Title: CHLRE_16g663900v5, Porphobilinogen deaminase, chloroplastic in Chlamydomonas reinhardtii

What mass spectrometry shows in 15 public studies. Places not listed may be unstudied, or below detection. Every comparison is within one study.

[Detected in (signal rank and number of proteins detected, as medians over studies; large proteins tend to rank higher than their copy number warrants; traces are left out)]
cultured cells — rank 200 of 2600 (12 studies, middle half 170 to 290)

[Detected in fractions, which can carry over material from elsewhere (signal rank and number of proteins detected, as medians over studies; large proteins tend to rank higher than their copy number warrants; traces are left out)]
cultured cells, thylakoids — rank 140 of 2200 (1 study)
cultured cells, membranes — rank 160 of 1800 (1 study)

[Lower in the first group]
very low CO2 (24 h) vs high CO2, in wild type, in Chlamydomonas reinhardtii CC-4349 cells grown photoautotrophically: 3.1x (n=6)
very low CO2 (24 h) vs high CO2, in CP12 deletion mutant, in Chlamydomonas reinhardtii CC-4349 cells grown photoautotrophically: 1.8x (n=6)

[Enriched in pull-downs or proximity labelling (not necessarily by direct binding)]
uL5c-HA pull-down vs untagged control, both after 15 min at 40 °C, in anti-HA pull-downs of plastid ribosomes (uL5c-HA) from Chlamydomonas reinhardtii CC-1690 cells vs anti-HA pull-downs from Chlamydomonas reinhardtii CC-1690 cells without HA-tagged protein: 3.8x (n=3)